dCDP

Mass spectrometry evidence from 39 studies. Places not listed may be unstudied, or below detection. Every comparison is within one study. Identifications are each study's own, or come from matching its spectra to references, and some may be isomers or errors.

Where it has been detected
  infected red blood cells (Plasmodium falciparum with Homo sapiens)	11 studies
  HEK293 cells (Homo sapiens)	2 studies
  liver (Mus musculus)	2 studies
  cultured cells (Saccharomyces cerevisiae)	2 studies
  pancreas (Homo sapiens)	1 study
  blood plasma (Homo sapiens)	1 study
  HOG cells (Homo sapiens)	1 study
  xenograft tumor (Homo sapiens with Mus musculus)	1 study
  MIA PaCa-2 cells (Homo sapiens)	1 study
  IMR-90 cells (Homo sapiens)	1 study
  iPSC-derived forebrain neurons (Homo sapiens)	1 study
  liver (Macaca fascicularis)	1 study
  quadriceps muscle (Mus musculus)	1 study
  podocytes (Mus musculus)	1 study
  stress erythroid progenitors (Mus musculus)	1 study
  hematopoietic stem and progenitor cells (Mus musculus)	1 study
  kidney (Mus musculus)	1 study
  tumor-associated myeloid cells (Mus musculus)	1 study
  bone marrow-derived macrophages (Mus musculus)	1 study
  infected red blood cells (Plasmodium falciparum)	1 study
  liver (Rattus norvegicus)	1 study
  INS-1 832/13 cells (Rattus norvegicus)	1 study
  adult female worms (Schistosoma mansoni)	1 study
  whole tadpole (Xenopus tropicalis)	1 study

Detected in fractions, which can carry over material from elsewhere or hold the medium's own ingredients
  reactor water, culture medium (microbial community)	1 study

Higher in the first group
  blood plasma of Malian individuals infected with Plasmodium falciparum | febrile malaria in transmission season vs asymptomatic infection at end of dry season | 2.5× (n=12)
  bone marrow-derived macrophages from C57BL/6J mice | IL-4 (20 ng/ml, 16 h) vs untreated, in wild-type | 8.1× (n=4)
  Staphylococcus aureus UAMS-1 cells grown in TSB with 14 mM glucose | ccpA mutant vs wild type, 3 h | 1.6× (n=3)
  Staphylococcus aureus UAMS-1 cells grown in TSB with 14 mM glucose | codY mutant vs wild type, 3 h | 2.2× (n=3)
  trophozoite-stage Plasmodium falciparum-infected human red blood cells | atovaquone (10x IC50, 2.5 h) vs untreated, drug-sensitive D6 strain | 1.7× (n=3)
  MACS-purified trophozoite-stage Plasmodium falciparum 3D7-infected human red blood cells | MLN0128 (10x IC50, 2.5 h) vs untreated | 2.6× (n=3)
  purified 3D7 Plasmodium falciparum-infected human red blood cells | MMV1081413 (10x IC50, 2.5 h) vs no drug | 2.3× (n=3)
  purified 3D7 Plasmodium falciparum-infected human red blood cells | MMV1091186 (10x IC50, 2.5 h) vs no drug | 2× (n=3)
  purified 3D7 Plasmodium falciparum-infected human red blood cells | MMV1578884 (10x IC50, 2.5 h) vs no drug | 1.7× (n=3)
  magnetically purified Plasmodium falciparum 3D7-infected red blood cells | AZD0156 (10x IC50, 2.5 h) vs no drug | 1.7× (n=3)
  liver of adult male and female C57BL/6J mice | high-fat diet vs normal chow diet | 2× (n=39)

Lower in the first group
  human HOG oligodendroglioma cells expressing IDH1 R132H | BAY 2402234 vs DMSO, in IDH1 R132H cells | 2.2× (n=8)
  liver of adult male and female C57BL/6J mice | high-fat diet with 1.5% BHA vs high-fat diet alone | 1.6× (n=14)
  differentiated mouse podocyte cell line cells | Pgc1-alpha overexpression vs Tug1 knockdown alone | 1.6× (n=3)